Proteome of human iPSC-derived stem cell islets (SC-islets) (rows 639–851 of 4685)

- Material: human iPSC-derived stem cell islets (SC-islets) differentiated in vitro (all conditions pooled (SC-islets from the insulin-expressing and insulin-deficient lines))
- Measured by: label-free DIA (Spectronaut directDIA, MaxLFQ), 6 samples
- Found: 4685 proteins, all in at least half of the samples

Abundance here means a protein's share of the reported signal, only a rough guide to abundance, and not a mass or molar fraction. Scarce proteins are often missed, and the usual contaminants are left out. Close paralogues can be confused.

| rank | gene | accession | abundance (%) |
| --- | --- | --- | --- |
| 639 | USP5 | P45974 | 0.024 |
| 640 | VDAC1 | P21796 | 0.024 |
| 641 | PSMC5 | P62195 | 0.024 |
| 642 | GNB1/GNB2 | P62873 | 0.024 |
| 643 | ETFB | P38117 | 0.024 |
| 644 | NPEPPS | P55786 | 0.024 |
| 645 | ATP5PO | P48047 | 0.024 |
| 646 | MYG1 | Q9HB07 | 0.024 |
| 647 | ENAH | Q8N8S7 | 0.024 |
| 648 | PSMA3 | P25788 | 0.024 |
| 649 | RPA3 | P35244 | 0.024 |
| 650 | HMGB3 | O15347 | 0.024 |
| 651 | TKT | P29401 | 0.024 |
| 652 | THYN1 | Q9P016 | 0.024 |
| 653 | CYB5B | O43169 | 0.024 |
| 654 | EPCAM | P16422 | 0.024 |
| 655 | TCEA1 | P23193 | 0.024 |
| 656 | ELOC | Q15369 | 0.024 |
| 657 | SUB1 | P53999 | 0.024 |
| 658 | IRF2BP2 | Q7Z5L9 | 0.024 |
| 659 | DAP | P51397 | 0.024 |
| 660 | VPS4B | O75351 | 0.024 |
| 661 | NOLC1 | Q14978 | 0.024 |
| 662 | FN1 | P02751 | 0.024 |
| 663 | RBM39 | Q14498 | 0.024 |
| 664 | LRRC59 | Q96AG4 | 0.024 |
| 665 | RPS17 | P08708 | 0.024 |
| 666 | HADHB | P55084 | 0.024 |
| 667 | RPL5 | P46777 | 0.023 |
| 668 | IDH3A | P50213 | 0.023 |
| 669 | ALDH7A1 | P49419 | 0.023 |
| 670 | SPCS2 | Q15005 | 0.023 |
| 671 | ATP6V1F | Q16864 | 0.023 |
| 672 | S100A13 | Q99584 | 0.023 |
| 673 | GLG1 | Q92896 | 0.023 |
| 674 | ATP5MK | Q96IX5 | 0.023 |
| 675 | RPS15 | P62841 | 0.023 |
| 676 | GPHN | Q9NQX3 | 0.023 |
| 677 | PDCD4 | Q53EL6 | 0.023 |
| 678 | HADH | Q16836 | 0.023 |
| 679 | EIF3F | O00303 | 0.023 |
| 680 | DCX | O43602 | 0.023 |
| 681 | CCAR2 | Q8N163 | 0.023 |
| 682 | MCRIP1 | C9JLW8 | 0.023 |
| 683 | PYY | P10082 | 0.023 |
| 684 | NENF | Q9UMX5 | 0.023 |
| 685 | OCIAD1 | Q9NX40 | 0.023 |
| 686 | NUCKS1 | Q9H1E3 | 0.023 |
| 687 | CRABP1 | P29762 | 0.023 |
| 688 | PSMD11 | O00231 | 0.023 |
| 689 | TPR | P12270 | 0.022 |
| 690 | OXSR1 | O95747 | 0.022 |
| 691 | ATP6AP2 | O75787 | 0.022 |
| 692 | ACAT2 | Q9BWD1 | 0.022 |
| 693 | SELENBP1 | Q13228 | 0.022 |
| 694 | SARS1 | P49591 | 0.022 |
| 695 | GRSF1 | Q12849 | 0.022 |
| 696 | DCTN1 | Q14203 | 0.022 |
| 697 | PSPC1 | Q8WXF1 | 0.022 |
| 698 | NDUFS3 | O75489 | 0.022 |
| 699 | UROD | P06132 | 0.022 |
| 700 | PSMD8 | P48556 | 0.022 |
| 701 | COTL1 | Q14019 | 0.022 |
| 702 | MCM3 | P25205 | 0.022 |
| 703 | TLN1 | Q9Y490 | 0.022 |
| 704 | PSMC3 | P17980 | 0.022 |
| 705 | ATP5F1C | P36542 | 0.022 |
| 706 | PAK2 | Q13177 | 0.022 |
| 707 | DDB1 | Q16531 | 0.022 |
| 708 | FKBP2 | P26885 | 0.022 |
| 709 | ANXA7 | P20073 | 0.022 |
| 710 | LMAN1 | P49257 | 0.022 |
| 711 | BZW2 | Q9Y6E2 | 0.022 |
| 712 | ACAA2 | P42765 | 0.022 |
| 713 | PSMA1 | P25786 | 0.021 |
| 714 | ESD | P10768 | 0.021 |
| 715 | BUB3 | O43684 | 0.021 |
| 716 | SRM | P19623 | 0.021 |
| 717 | IGFBP1 | P08833 | 0.021 |
| 718 | RALY | Q9UKM9 | 0.021 |
| 719 | ZNF207 | O43670 | 0.021 |
| 720 | KCTD12 | Q96CX2 | 0.021 |
| 721 | PRKAR1A | P10644 | 0.021 |
| 722 | AFDN | P55196 | 0.021 |
| 723 | KTN1 | Q86UP2 | 0.021 |
| 724 | TIMM8B | Q9Y5J9 | 0.021 |
| 725 | RPL18 | Q07020 | 0.021 |
| 726 | SELENOH | Q8IZQ5 | 0.021 |
| 727 | PDCD6 | O75340 | 0.021 |
| 728 | RTN4 | Q9NQC3 | 0.021 |
| 729 | ACLY | P53396 | 0.021 |
| 730 | EIF3G | O75821 | 0.021 |
| 731 | POR | P16435 | 0.021 |
| 732 | HMGCS2 | P54868 | 0.021 |
| 733 | BAG6 | P46379 | 0.021 |
| 734 | HDGFL2 | Q7Z4V5 | 0.021 |
| 735 | ZRANB2 | O95218 | 0.021 |
| 736 | PSMD1 | Q99460 | 0.021 |
| 737 | LIN7A | O14910 | 0.021 |
| 738 | SSR4 | P51571 | 0.021 |
| 739 | CSNK2B | P67870 | 0.021 |
| 740 | CPSF6 | Q16630 | 0.021 |
| 741 | VIL1 | P09327 | 0.02 |
| 742 | SNW1 | Q13573 | 0.02 |
| 743 | ADH5 | P11766 | 0.02 |
| 744 | FARSA | Q9Y285 | 0.02 |
| 745 | TMED10 | P49755 | 0.02 |
| 746 | PBDC1 | Q9BVG4 | 0.02 |
| 747 | TCP1 | P17987 | 0.02 |
| 748 | CCT4 | P50991 | 0.02 |
| 749 | PFN2 | P35080 | 0.02 |
| 750 | CHD7 | Q9P2D1 | 0.02 |
| 751 | SH3BGRL | O75368 | 0.02 |
| 752 | NUDC | Q9Y266 | 0.02 |
| 753 | NPTN | Q9Y639 | 0.02 |
| 754 | RARS1 | P54136 | 0.02 |
| 755 | PNN | Q9H307 | 0.02 |
| 756 | CXCL12 | P48061 | 0.02 |
| 757 | MESD | Q14696 | 0.02 |
| 758 | AHSA1 | O95433 | 0.02 |
| 759 | IARS1 | P41252 | 0.02 |
| 760 | EIF4EBP2 | Q13542 | 0.02 |
| 761 | CHCHD3 | C9JRZ6 | 0.02 |
| 762 | DNAJC9 | Q8WXX5 | 0.02 |
| 763 | LSM4 | Q9Y4Z0 | 0.02 |
| 764 | SF3B5 | Q9BWJ5 | 0.02 |
| 765 | SGTA | O43765 | 0.02 |
| 766 | GOLM1 | Q8NBJ4 | 0.02 |
| 767 | SNRPE | P62304 | 0.02 |
| 768 | ECHS1 | P30084 | 0.02 |
| 769 | NDUFS8 | O00217 | 0.02 |
| 770 | PPIL1 | Q9Y3C6 | 0.02 |
| 771 | MPST | P25325 | 0.02 |
| 772 | CAND1 | Q86VP6 | 0.02 |
| 773 | CAPRIN1 | Q14444 | 0.02 |
| 774 | ERO1A | Q96HE7 | 0.02 |
| 775 | ITPA | Q9BY32 | 0.02 |
| 776 | SAFB | Q15424 | 0.02 |
| 777 | HYPK | Q9NX55 | 0.02 |
| 778 | RPL18A | Q02543 | 0.019 |
| 779 | QPRT | Q15274 | 0.019 |
| 780 | YARS1 | P54577 | 0.019 |
| 781 | ATP5F1D | P30049 | 0.019 |
| 782 | NEFM | P07197 | 0.019 |
| 783 | RPS10 | P46783 | 0.019 |
| 784 | PQBP1 | O60828 | 0.019 |
| 785 | SPCS3 | P61009 | 0.019 |
| 786 | CWC15 | Q9P013 | 0.019 |
| 787 | CHD4 | Q14839 | 0.019 |
| 788 | GNAO1 | P09471 | 0.019 |
| 789 | DDOST | P39656 | 0.019 |
| 790 | HNRNPUL2 | Q1KMD3 | 0.019 |
| 791 | EIF5 | P55010 | 0.019 |
| 792 | PCBD2 | Q9H0N5 | 0.019 |
| 793 | EIF4G1 | Q04637 | 0.019 |
| 794 | RPS12 | P25398 | 0.019 |
| 795 | EMD | P50402 | 0.019 |
| 796 | ACO2 | Q99798 | 0.019 |
| 797 | DNASE2 | O00115 | 0.019 |
| 798 | UBA2 | Q9UBT2 | 0.019 |
| 799 | CBX5 | P45973 | 0.019 |
| 800 | DTYMK | P23919 | 0.019 |
| 801 | IGF2BP3 | O00425 | 0.019 |
| 802 | PSMA6 | P60900 | 0.019 |
| 803 | CCDC124 | Q96CT7 | 0.019 |
| 804 | ARPC4 | P59998 | 0.019 |
| 805 | CIAPIN1 | Q6FI81 | 0.019 |
| 806 | PSMD5 | Q16401 | 0.019 |
| 807 | TFAM | Q00059 | 0.019 |
| 808 | RPL32 | P62910 | 0.018 |
| 809 | NAMPT | P43490 | 0.018 |
| 810 | RABIF | P47224 | 0.018 |
| 811 | DPYSL5 | Q9BPU6 | 0.018 |
| 812 | BLVRA | P53004 | 0.018 |
| 813 | HNRNPH2 | P55795 | 0.018 |
| 814 | UQCR10 | Q9UDW1 | 0.018 |
| 815 | USP14 | P54578 | 0.018 |
| 816 | PSMD10 | O75832 | 0.018 |
| 817 | EDF1 | O60869 | 0.018 |
| 818 | NDUFB4 | O95168 | 0.018 |
| 819 | CAP1 | Q01518 | 0.018 |
| 820 | NAP1L1 | P55209 | 0.018 |
| 821 | BDH2 | Q9BUT1 | 0.018 |
| 822 | PSMB4 | P28070 | 0.018 |
| 823 | CACNA2D1 | P54289 | 0.018 |
| 824 | NAXE | Q8NCW5 | 0.018 |
| 825 | EIF4EBP1 | Q13541 | 0.018 |
| 826 | DNM1L | O00429 | 0.018 |
| 827 | UQCRB | P14927 | 0.018 |
| 828 | ATP2A2 | P16615 | 0.018 |
| 829 | COPB2 | P35606 | 0.018 |
| 830 | SRSF10 | O75494 | 0.018 |
| 831 | NDUFB10 | O96000 | 0.018 |
| 832 | ENOPH1 | Q9UHY7 | 0.018 |
| 833 | LONP1 | K7EKE6 | 0.018 |
| 834 | NUDT21 | O43809 | 0.018 |
| 835 | NEDD8 | Q15843 | 0.018 |
| 836 | SST | P61278 | 0.018 |
| 837 | GLB1 | P16278 | 0.018 |
| 838 | IMPA1 | P29218 | 0.018 |
| 839 | JPT1 | Q9UK76 | 0.017 |
| 840 | CFDP1 | Q9UEE9 | 0.017 |
| 841 | FUS | P35637 | 0.017 |
| 842 | ERO1B | Q86YB8 | 0.017 |
| 843 | DNAJA2 | O60884 | 0.017 |
| 844 | OGDH | Q02218 | 0.017 |
| 845 | SURF4 | O15260 | 0.017 |
| 846 | SYAP1 | Q96A49 | 0.017 |
| 847 | UQCRFS1 | P47985 | 0.017 |
| 848 | EPS15L1 | Q9UBC2 | 0.017 |
| 849 | GSPT1 | P15170 | 0.017 |
| 850 | ACP1 | P24666 | 0.017 |
| 851 | CIRBP | Q14011 | 0.017 |